# Streptomyces coelicolor Cyclopropane-fatty-acyl-phospholipid synthase (SCO3091)

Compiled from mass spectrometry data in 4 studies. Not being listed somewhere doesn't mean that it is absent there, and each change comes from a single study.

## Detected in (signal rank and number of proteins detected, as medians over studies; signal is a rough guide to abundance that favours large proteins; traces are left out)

* cultured cells	#810 of 1800 (3 studies, 510 to 1200)

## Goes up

* 70S ribosome fractions from wild-type Streptomyces coelicolor A3(2) cells | tetracycline (0.25 µg/ml, 2 h) vs untreated, in wild type | 3x (n=4)

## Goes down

* Streptomyces coelicolor colonies grown on SFM agar | strain 9H1A vs wild type | 1.7x (n=3)